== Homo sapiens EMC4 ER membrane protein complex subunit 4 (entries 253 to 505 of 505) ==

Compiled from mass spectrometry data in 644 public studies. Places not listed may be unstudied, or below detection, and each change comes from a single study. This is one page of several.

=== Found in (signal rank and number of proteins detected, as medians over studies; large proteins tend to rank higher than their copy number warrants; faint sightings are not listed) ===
- HSMM-C3 cells — rank 2700 of 4100 (1 study)
- skin — rank 2900 of 4700 (4 studies, 2300 to 3600)
- blastocyst — rank 3300 of 5800 (1 study)
- mesangial cells — rank 3600 of 6800 (1 study)
- SU.86.86 cells — rank 3800 of 7900 (1 study)
- MKL-1 cells (Homo sapiens with Merkel cell polyomavirus) — rank 2700 of 3900 (1 study)
- bone marrow plasma cells — rank 2700 of 3900 (1 study)
- RPTEC/TERT1 cells — rank 2700 of 4000 (1 study)
- UM-UC-3 cells — rank 3100 of 5200 (1 study)
- kidney cortex — rank 3400 of 6200 (1 study)
- Caco-2 cells (Homo sapiens with Severe acute respiratory syndrome coronavirus 2) — rank 3500 of 6300 (2 studies, 3400 to 3600)
- MDA-MB-468 cells — rank 3600 of 6700 (3 studies, 2500 to 5000)
- Ramos cells — rank 3200 of 5400 (2 studies, 2400 to 4100)
- RH36 cells — rank 2900 of 4300 (1 study)
- skin tumor — rank 3600 of 6500 (1 study)
- peripheral blood leukemia cells — rank 3400 of 5800 (1 study)
- A549 cells (Homo sapiens with Influenza B virus) — rank 3200 of 5300 (1 study)
- HFFF2 cells — rank 3600 of 6700 (1 study)
- WaGa cells (Homo sapiens with Merkel cell polyomavirus) — rank 2900 of 4200 (1 study)
- HaCaT cells — rank 4200 of 9000 (2 studies, 3800 to 4600)
- substantia nigra — rank 3200 of 5000 (2 studies, 3000 to 3400)
- LM2 cells — rank 3800 of 7100 (1 study)
- A549-ACE2 cells (Homo sapiens with Severe acute respiratory syndrome-related coronavirus) — rank 3100 of 4800 (1 study)
- colorectal tumor — rank 4000 of 8000 (2 studies, 3100 to 5000)
- HFFF-TERT fibroblasts (Homo sapiens with Human betaherpesvirus 5) — rank 3800 of 7000 (2 studies, 2800 to 4700)
- Huh7 xenograft tumor (Homo sapiens with Mus musculus) — rank 3000 of 4400 (1 study)
- osteosarcoma cells — rank 3800 of 7100 (1 study)
- U2OS cells — rank 3700 of 6700 (9 studies, middle half 2500 to 4100)
- astrocytes — rank 3100 of 4800 (2 studies, 2700 to 3600)
- valve interstitial cells — rank 4000 of 7600 (1 study)
- acute myeloid leukemia cells — rank 3000 of 4300 (1 study)
- SK-MEL-28 cells — rank 4700 of 11000 (1 study)
- A549-ACE2 cells (Homo sapiens with Severe acute respiratory syndrome coronavirus 2) — rank 3300 of 5200 (3 studies, 2900 to 3600)
- breast tumor — rank 3100 of 4600 (3 studies, 2000 to 4000)
- MM.1S cells — rank 3800 of 6800 (3 studies, 2400 to 5500)
- K029A cells — rank 3700 of 6600 (1 study)
- RCC4 cells — rank 3600 of 6300 (1 study)
- A549-hACE2 cells — rank 3800 of 6700 (1 study)
- THP-1 cells — rank 3600 of 6000 (7 studies, 2800 to 4200)
- A549-hACE2 cells (Homo sapiens with Severe acute respiratory syndrome coronavirus 2) — rank 3800 of 6700 (1 study)
- HFF-1 cells (Homo sapiens with Human betaherpesvirus 5) — rank 3300 of 5100 (1 study)
- bladder cancer cell lines — rank 3200 of 4900 (1 study)
- Flp-In 293 cells — rank 4100 of 7700 (1 study)
- HL-60 cells — rank 3500 of 5600 (2 studies, 3000 to 4000)
- DKFZ-BT40 cells — rank 3500 of 5600 (1 study)
- BT-549 cells — rank 4000 of 7200 (2 studies, 3800 to 4200)
- Capan-2 cells — rank 3300 of 4900 (1 study)
- Merkel cell carcinoma xenograft tumor (Homo sapiens with Mus musculus) — rank 4800 of 11000 (1 study)
- 22Rv1 cells — rank 3700 of 6300 (4 studies, 1900 to 4700)
- U937 cells — rank 4000 of 7300 (1 study)
- synovial fibroblasts — rank 3600 of 6000 (1 study)
- pancreatic neuroendocrine neoplasm — rank 3900 of 7000 (1 study)
- HBEC3-KT cells — rank 3200 of 4600 (1 study)
- GAMG cells — rank 3900 of 7000 (2 studies, 3500 to 4300)
- retinal pigment epithelium — rank 4000 of 7100 (1 study)
- prefrontal cortex — rank 4400 of 8500 (1 study)
- entorhinal cortex — rank 3300 of 4800 (1 study)
- iPSC-derived neural cells — rank 4400 of 8300 (1 study)
- intestinal epithelial cell monolayers — rank 3500 of 5500 (1 study)
- HUVEC-CS cells — rank 3700 of 5900 (1 study)
- cultured cancer cells — rank 4400 of 8300 (1 study)
- HT-29 cells — rank 4200 of 7500 (5 studies, 2000 to 4600)
- RKO cells — rank 4000 of 7000 (5 studies, 3200 to 4500)
- HPAC cells — rank 3800 of 6100 (1 study)
- NT2-D1 cells — rank 3400 of 5000 (1 study)
- anterior lens capsule — rank 3600 of 5500 (1 study)
- exocrine pancreas parenchyma — rank 3700 of 5900 (1 study)
- kidney tubulointerstitium — rank 4000 of 6800 (1 study)
- giant cell tumor of bone cells — rank 4100 of 7000 (1 study)
- Huh7 cells (Homo sapiens with Severe acute respiratory syndrome coronavirus 2) — rank 4300 of 7600 (1 study)
- astrocytes (Homo sapiens with Human immunodeficiency virus 1 with Severe acute respiratory syndrome coronavirus 2) — rank 3700 of 5600 (1 study)
- HFFF-TERT fibroblasts (Homo sapiens with human cytomegalovirus) — rank 4200 of 7300 (1 study)
- colorectal cancer organoids — rank 4000 of 6300 (2 studies, 3900 to 4000)
- gastric cancer cell lines — rank 4300 of 7500 (1 study)
- 1BR3-hTERT cells — rank 4300 of 7400 (1 study)
- pancreatic duct-like organoids — rank 3600 of 5200 (2 studies, 2900 to 4200)
- peripheral blood AML blasts — rank 3700 of 5500 (1 study)
- HCT116 cells — rank 4300 of 7400 (11 studies, middle half 4000 to 4600)
- astrocytes (Homo sapiens with Severe acute respiratory syndrome coronavirus 2) — rank 3700 of 5600 (1 study)
- tumor — rank 4000 of 6200 (1 study)
- 293T cells — rank 4400 of 7600 (1 study)
- ARPE-19 cells — rank 4600 of 8300 (1 study)
- HFFF-TERT fibroblasts — rank 4200 of 6900 (2 studies, 3800 to 4600)
- brain organoids (Homo sapiens with Oropouche virus) — rank 3700 of 5200 (1 study)
- HFFF-TERT fibroblasts (Homo sapiens with Vaccinia virus) — rank 4200 of 6900 (2 studies, 3900 to 4500)
- A-498 cells — rank 4300 of 7400 (1 study)
- TIG-3 cells — rank 4100 of 6700 (1 study)
- 293T cells (Homo sapiens with Severe acute respiratory syndrome coronavirus 2) — rank 4400 of 7600 (1 study)
- iPSC-derived midbrain progenitor cells — rank 4100 of 6700 (1 study)
- QBI-293 cells — rank 4200 of 7000 (1 study)
- foreskin fibroblasts — rank 4300 of 7200 (1 study)
- SNU-C5 cells (Homo sapiens with Escherichia coli) — rank 4900 of 9100 (1 study)
- SNU-C5 cells — rank 4600 of 8000 (1 study)
- pancreatic tumor — rank 4700 of 8200 (2 studies, 4400 to 5000)
- NCI-H929 cells — rank 4800 of 8500 (1 study)
- ovarian tumor — rank 4700 of 8100 (2 studies, 4500 to 4900)
- breast — rank 4400 of 7300 (1 study)
- KYSE-270 cells — rank 4700 of 8300 (1 study)
- LNCaP AI cells — rank 4300 of 6700 (1 study)
- Huh7 cells (Homo sapiens with SARS coronavirus) — rank 4200 of 6500 (1 study)
- jejunal mucosa — rank 4200 of 6400 (1 study)
- skin organoid epidermis — rank 4400 of 7100 (1 study)
- BJ-5ta cells — rank 4200 of 6400 (1 study)
- GP2d cells — rank 4200 of 6200 (1 study)
- SW620 cells — rank 4400 of 6800 (3 studies, 2700 to 4500)
- embryonic stem cells — rank 4500 of 7200 (5 studies, 1900 to 5200)
- KM12SM cells — rank 4400 of 6700 (1 study)
- head and neck squamous cell carcinoma tumor — rank 5100 of 9200 (1 study)
- MEL202 R625G-DEG cells — rank 4800 of 7900 (1 study)
- LS180 cells — rank 5600 of 11000 (1 study)
- liver spheroids — rank 4200 of 5900 (1 study)
- synovial membrane — rank 4500 of 7000 (1 study)
- MOLT-4 cells — rank 4200 of 6100 (1 study)
- kidney tubular epithelial cells — rank 5200 of 9200 (1 study)
- TEX cells — rank 4500 of 6800 (1 study)
- NCI-H1568 cells — rank 4600 of 7200 (1 study)
- patient-derived tumoroids — rank 4500 of 6600 (1 study)
- KM12C cells — rank 4500 of 6800 (1 study)
- OCI-Ly1 cells — rank 4900 of 7900 (1 study)
- embryoid bodies — rank 4700 of 7200 (1 study)
- T-ALL cells — rank 4800 of 7500 (1 study)
- mammary xenograft tumor (Homo sapiens with Mus musculus) — rank 5100 of 8300 (1 study)
- fibroblasts (Homo sapiens with Human betaherpesvirus 5) — rank 4700 of 6900 (1 study)
- SW1990 cells — rank 4800 of 7000 (1 study)
- JJN-3 cells — rank 5300 of 8400 (1 study)
- iPSC-derived astrocytes (Homo sapiens with JC polyomavirus) — rank 5000 of 7600 (1 study)
- hippocampal graft (Homo sapiens with Mus musculus) — rank 5100 of 7600 (1 study)
- melanoma — rank 5000 of 7300 (3 studies, 720 to 5100)
- lymphoma cell lines — rank 5600 of 9100 (1 study)
- SEM cells — rank 5300 of 8100 (1 study)
- lentoid bodies — rank 5600 of 8700 (1 study)
- COR-L24 cells — rank 5700 of 8500 (1 study)
- iPSC-derived dopaminergic neurons — rank 5800 of 8800 (1 study)

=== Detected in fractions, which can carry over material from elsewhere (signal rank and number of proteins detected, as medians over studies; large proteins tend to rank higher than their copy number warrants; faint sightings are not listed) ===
- P493-6 cells, membranes — rank 320 of 2700 (1 study)
- SUM159PT cells, lipid droplets — rank 160 of 620 (1 study)
- HEK293T cells, REEP5-positive ER membrane vesicles — rank 510 of 3700 (1 study)
- HEK293 cells, mitochondria — rank 740 of 7000 (2 studies, 630 to 840)
- HEK293F cells, microsomes — rank 540 of 3500 (1 study)
- MDA-MB-231 cells, membranes — rank 660 of 4300 (1 study)
- induced pluripotent stem cells, mitochondria-enriched membranes — rank 590 of 3300 (1 study)
- K562 cells, mitochondria insoluble fraction — rank 570 of 2700 (1 study)
- ARPE-19 cells, late endosomes — rank 540 of 2400 (1 study)
- SH-SY5Y cells, extracellular neuromelanin-like granules — rank 500 of 1900 (1 study)
- SHEP21N cells, membranes — rank 670 of 3200 (1 study)
- HEK293T cells, mitochondria — rank 760 of 2800 (2 studies, 670 to 840)
- Kelly cells, plasma membrane — rank 960 of 3400 (1 study)
- neuroblastoma xenograft, plasma membrane — rank 1300 of 4300 (1 study)
- iPSC-derived cardiac fibroblast matrix, decellularized extracellular matrix — rank 1500 of 5700 (1 study)
- IMR-5 cells, plasma membrane — rank 1300 of 4500 (1 study)
- SH-SY5Y cells, plasma membrane — rank 1400 of 4600 (1 study)
- A549 cells, early endosomes (Homo sapiens with Influenza A virus) — rank 1900 of 7400 (1 study)
- glioblastoma cells, mitochondria-associated membranes — rank 1900 of 7500 (1 study)
- engineered vascular tissue, soluble extract — rank 2100 of 8100 (1 study)
- IMR-90 cells, insoluble fraction — rank 2100 of 7300 (1 study)

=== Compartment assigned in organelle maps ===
- endoplasmic reticulum — Flp-In 293 cells, MRC-5 cells, U2OS cells, liver, HEK293 cells, SGBS adipocytes, CFBE41o- cells, A549 cells

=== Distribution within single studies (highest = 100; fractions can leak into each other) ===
- thyroid cancer cells 100, central nervous system cancer cell lines 91, breast cancer cell lines 81, upper aerodigestive tract cancer cell lines 72, down to haematopoietic and lymphoid cancer cell lines 51
- SU.86.86 cells 100, KYSE-270 cells 55, COR-L24 cells 35
- MCF7 cells 100, LPS141 cells 67, NCI-H1975 cells 60, SK-MEL-2 cells 59, down to Jurkat cells 49
- AsPC-1 cells 100, PANC-1 cells 49, HPAC cells 38, MIA PaCa-2 cells 26, down to SW1990 cells 20
- fractions of HEK293T cells: REEP5-positive ER membrane vesicles 100, microsomes 10, whole 3
- fractions of HEK293T cells: SEC61b-positive ER membrane vesicles 100, microsomes 15, whole 5
- fractions of MDA-MB-231 cells: motile vesicles 100, blebbisomes 87, large extracellular vesicles 83, small extracellular vesicles 4

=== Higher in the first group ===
- BRAF-inhibitor-resistant A375R vs parental A375, both DMSO-treated [BRAF-inhibitor-resistant human A375R melanoma cells selected with PLX4032 vs human A375 melanoma cells]: 1.7× (n=4)
- EBV infection (2 days) vs uninfected [primary B cells isolated from human peripheral blood and cultured]: 1.6× (n=3)
- EBV infection (4 days) vs uninfected [primary B cells isolated from human peripheral blood and cultured]: 2× (n=3)
- EBV infection (7 days) vs uninfected [primary B cells isolated from human peripheral blood and cultured]: 2.2× (n=3)
- EBV infection (14 days) vs uninfected [primary B cells isolated from human peripheral blood and cultured]: 2.3× (n=3)
- EBV infection (28 days) vs uninfected [primary B cells isolated from human peripheral blood and cultured]: 2.6× (n=3)
- adipogenic differentiation (14 days) vs undifferentiated [human bone marrow-derived mesenchymal stromal cells expanded in culture]: 1.8× (n=5)
- covalent PIN1 inhibitor CL41 vs DMSO [cultured human cells]: 1.5× (n=2)
- covalent PIN1 inhibitor CL71 vs DMSO [cultured human cells]: 1.4× (n=2)
- Torin plus ATR inhibitor vs Torin alone [cultured human cells (FamC set)]: 1.3× (n=4)
- Torin plus ATR inhibitor vs Torin alone [cultured human cells (FamB set)]: 1.6× (n=4)
- STM METTL3 inhibitor vs DMSO [cultured human cells]: 1.3× (n=4)
- YRDC knockdown vs control knockdown, both in high threonine medium [human GSC456 glioblastoma stem cells]: 1.3× (n=4)
- BRG1 knockout after 8 months vs early time point [human HCT116 colorectal cancer cells]: 1.4× (n=2)
- MG132 vs DMSO in complete medium [human HEK293T cells]: 3× (n=4)
- MLN4924 vs DMSO in complete medium [human HEK293T cells]: 2.8× (n=4)
- MG132 vs DMSO in cysteine-free medium [human HEK293T cells]: 3.8× (n=4)
- MLN4924 vs DMSO in cysteine-free medium [human HEK293T cells]: 2.1× (n=4)
- Torin2 (24 h) vs DMSO [human HMC3 microglial cells]: 1.5× (n=3)
- RSL3 vs vehicle (DMSO) [human HT-1080 fibrosarcoma cells]: 1.3× (n=3)
- 25 µM mitragynine (24 h) vs DMSO vehicle [human HT-29 colorectal adenocarcinoma cells]: 1.5× (n=5)
- 50 µM mitragynine (24 h) vs DMSO vehicle [human HT-29 colorectal adenocarcinoma cells]: 2.2× (n=5)
- MERS-CoV infection (24 h) vs mock [human Huh7 hepatoma cells]: 1.4× (n=3)
- Inflachromene (5 days) vs untreated [proliferative early-passage human IMR90 lung fibroblasts]: 1.6× (n=3)
- FAM134A/B/C, TEX264 and CCPG1 quintuple knockout vs wild type [day-12 induced neurons derived from human H9 embryonic stem cells]: 1.3× (n=3)
- day 17 of differentiation vs day 0 [human induced pluripotent stem cells differentiated into keratinocytes in culture]: 1.6× (n=5)
- day 4 of differentiation vs day 0 iPSCs [human Ff-I01 iPSCs differentiated into hepatocyte-like cells in 2D culture]: 2.8× (n=2)
- day 7 of differentiation vs day 0 iPSCs [human Ff-I01 iPSCs differentiated into hepatocyte-like cells in 2D culture]: 3.6× (n=3)
- day 9 of differentiation vs day 0 iPSCs [human Ff-I01 iPSCs differentiated into hepatocyte-like cells in 2D culture]: 3.5× (n=3)
- day 11 of differentiation vs day 0 iPSCs [human Ff-I01 iPSCs differentiated into hepatocyte-like cells in 2D culture]: 2.8× (n=3); this study has 3 more such comparisons
- differentiation day 4 (96 h) vs proliferating myoblasts (day -1) [immortalized human KM155C25 skeletal muscle satellite cells]: 1.3× (n=3)
- JWJ-01-306 (5 days) vs DMSO [human pancreatic ductal adenocarcinoma cells]: 1.7× (n=3)
- sotorasib plus JWJ-01-306 vs sotorasib alone (5 days) [human pancreatic ductal adenocarcinoma cells]: 1.6× (n=3)
- 5 uM brequinar (7 days) vs DMSO [human PaTu-8902 pancreatic cancer cells]: 1.3× (n=3)
- day 18 vs day 0 of neuronal induction, 2D culture [human ReNcell neural stem cells differentiated into neurons]: 1.6× (n=2)
- day 18 vs day 0 of neuronal induction, 3D culture [human ReNcell neural stem cells differentiated into neurons]: 1.7× (n=2)
- 10 µM TBBPA vs DMSO (8 days) [in vitro differentiated human SGBS adipocytes]: 1.7× (n=4)
- retinoic acid in 10% FBS for 6 days vs undifferentiated [human SH-SY5Y neuroblastoma cells]: 2.4× (n=3)
- retinoic acid then retinoic acid plus TPA in 10% FBS for 6 days vs undifferentiated [human SH-SY5Y neuroblastoma cells]: 2.1× (n=3)
- retinoic acid in 3% FBS for 6 days vs undifferentiated [human SH-SY5Y neuroblastoma cells]: 1.6× (n=3)
- retinoic acid then retinoic acid plus TPA in 3% FBS for 6 days vs undifferentiated [human SH-SY5Y neuroblastoma cells]: 1.6× (n=3)
- differentiation for 10 days vs undifferentiated, wild type [human SH-SY5Y neuroblastoma cells]: 1.6× (n=3)
- chronic vs acute stimulation at day 8 [in vitro stimulated primary human T cells]: 2× (n=3)
- PMA-differentiated M0 macrophages vs undifferentiated THP-1 monocytes [PMA-differentiated human THP-1 macrophages vs human THP-1 cells]: 2.6× (n=3)
- DON vs untreated [human U937 promonocytic cells]: 1.4× (n=3)
- DON plus prostratin vs untreated [human U937 promonocytic cells]: 1.4× (n=3)
- 1 nM R1881 for 28 h vs DMSO [human VCaP prostate cancer cells after 2 days in hormone-deprived medium]: 1.7× (n=3)

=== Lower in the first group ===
- 22Rv1 prostate cancer cells vs benign RWPE-1 cells, both in MEM [human 22Rv1 prostate cancer cells vs human RWPE-1 benign prostate epithelial cells]: 2.1× (n=3)
- ITM2B knockdown vs control [migrasomes purified from human 786-O renal carcinoma cells]: 1.6× (n=3)
- dBET6-resistant vs parental [human A1847 ovarian cancer cells]: 4.4× (n=4)
- cortical organoids (BrainPhys medium) vs undifferentiated iPSCs [10-week cortical organoids differentiated from human induced pluripotent stem cells vs human induced pluripotent stem cells (UCLiOO017-A-1 line)]: 1.7× (n=3)
- Torin vs DMSO [cultured human cells (FamC set)]: 1.6× (n=4)
- Torin vs DMSO [cultured human cells (FamB set)]: 1.5× (n=4)
- 14 days of differentiation (PBS) vs undifferentiated [human neural stem cells differentiated in culture for 14 days vs human neural stem cells in culture]: 1.6× (n=3)
- neoplastic parenchyma vs histologically healthy acinar parenchyma [microdissected parenchymal regions of pancreas from pancreatic ductal adenocarcinoma patients]: 1.7× (n=9)
- apical-out suspension culture vs Matrigel culture, both in differentiation medium for 6 days [human jejunal enteroids derived from adult stem cells]: 2.5× (n=4)
- β-boswellic acid (50 µM, 48 h) vs untreated [human PC-3 prostate cancer cells]: 1.7× (n=3)
- MPP8 knockout vs non-targeting control [human SK-N-BE2 neuroblastoma cells expressing Cas9]: quantified only in NTC control (n=3)
- reconditioning with whole blood vs decellularized [tissue-engineered human veins]: 1.6× (n=15)

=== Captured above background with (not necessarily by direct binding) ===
- HA-SARS-CoV NSP6 pull-down vs control pull-down [anti-HA pull-downs from human A549 cells expressing HA-tagged viral proteins]: quantified only in SARS NSP6 (n=4)
- HA-SARS-CoV-2 NSP6 pull-down vs control pull-down [anti-HA pull-downs from human A549 cells expressing HA-tagged viral proteins]: quantified only in SARS2 NSP6 (n=4)
- CD47 pull-down vs control vector [anti-HA pull-downs from human glioblastoma cells]: 2.3× (n=3)
- Kir2.1 Δ314-315 mutant BioID vs transmembrane control BioID [BirA*-FLAG bait BioID streptavidin pull-downs from human Flp-In T-REx 293 cells]: quantified only in Kir2.1 mutant (n=3)
- GPER1-APEX2 proximity labelling vs APEX2-NES control [streptavidin pull-downs of biotinylated proteins from human HEK293T cells transiently expressing APEX2 fusion proteins]: 3× (n=3)
- GPER1-APEX2 with estradiol vs APEX2-NES control [streptavidin pull-downs of biotinylated proteins from human HEK293T cells transiently expressing APEX2 fusion proteins]: 3.5× (n=3)
- PLD3-FLAG pull-down vs untagged PLD3 control [anti-FLAG pull-downs from human HEK293T cells co-expressing PLD3 and FICD]: quantified only in PLD3-FLAG bait (n=3)
- EMC1-myc (Bpa variants) pull-down vs empty vector control [anti-myc pull-downs from human HEK293T cells]: 5.4× (n=4)
- ER-tag anti-HA IP vs control-tag IP [human HEK293T cells expressing EMC3-mScarlet epitope-tag constructs]: quantified only in ER IP (n=3)
- TurboID-TMEM120A vs TurboID-NES [streptavidin pull-downs from ER membrane fractions of human HEK293T cells treated with oleic acid]: 11× (n=3)
- StcE E447D pull-down vs unenriched lysate [StcE E447D mucin pull-downs from human OVCAR-3 ovarian cancer cell lysate vs human OVCAR-3 ovarian cancer cell lysate]: 28× (n=3)
- OB-b3 probe (1 µM) vs null probe (20 µM) [biotin-azide Neutravidin pull-downs of photo-crosslinked probe-labelled proteins from human SJSA-1 cells]: quantified only in OB-b3 probe (n=4)
- OP-1 probe (10 µM) vs null probe (20 µM) [biotin-azide Neutravidin pull-downs of photo-crosslinked probe-labelled proteins from human SJSA-1 cells]: quantified only in OP-1 probe (n=4)
- PP-2 probe (5 µM) vs null probe (20 µM) [biotin-azide Neutravidin pull-downs of photo-crosslinked probe-labelled proteins from human SJSA-1 cells]: quantified only in PP-2 probe (n=4)
- NS2A BioID vs negative control [BioID proximity-labelled proteins from human T-REx HEK293 cells]: 18× (n=3)
- NS4A BioID vs negative control [BioID proximity-labelled proteins from human T-REx HEK293 cells]: 20× (n=4)
- NS4B BioID vs negative control [BioID proximity-labelled proteins from human T-REx HEK293 cells]: 17× (n=4)

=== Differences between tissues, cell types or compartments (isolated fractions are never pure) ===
- late vs early endosomes, infected without amphotericin B [Homo sapiens A549 cells]: 1.9× lower (n=3)
- primary adipocytes vs stromal vascular fraction [Homo sapiens]: 1.5× higher (n=7)
- membrane/organelle fraction vs cytosol, resting cells [Homo sapiens CD4+ T cells]: 4.4× higher (n=3)
- isolated cerebral vessels vs bulk cortical tissue [cortical brain tissue of healthy adult humans]: 14× higher (n=4)
- HCT116 vs HCT15 cells, both with BSA vehicle [Homo sapiens]: 2.8× lower (n=6)
- nuclear fraction vs cytoplasmic fraction [Homo sapiens HEK293F cells]: 1.6× higher (n=4)
- microsomes vs cell lysate [human HEK293T cells expressing cleavable epitope-tagged REEP5]: 2.6× higher (n=3)
- KURAMOCHI vs CAOV3 cells [Homo sapiens]: 1.6× lower (n=6)
- MoVes vs small EVs [extracellular vesicles from human MDA-MB-231 breast cancer cells]: 17× higher (n=3)
- nucleus vs cytosol [human neural stem cells]: 1.7× higher (n=4)

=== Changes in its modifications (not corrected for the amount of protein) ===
- S28 phosphorylation (Q5J8M3): vvDD-IL2 vaccinia virus infection vs mock [human PANC-1 pancreatic carcinoma cells]: 2× higher (n=4)
- S36 phosphorylation (Q5J8M3): cisplatin for 24 h vs untreated, V5-CT45 cells [human OVCAR5 ovarian cancer cells]: 1.9× lower (n=4)
- S36 phosphorylation (Q5J8M3): vvDD-IL2 vaccinia virus infection vs mock [human PANC-1 pancreatic carcinoma cells]: 1.3× higher (n=4)
- S36 phosphorylation (Q5J8M3): DYRK1A(WT)-SFB overexpression vs parental [human RPE-1 retinal pigment epithelial cells]: 1.4× higher (n=4)
- S36 phosphorylation (Q5J8M3): kinase-dead DYRK1A(K188R)-SFB vs wild-type DYRK1A-SFB overexpression [human RPE-1 retinal pigment epithelial cells]: 1.3× lower (n=4)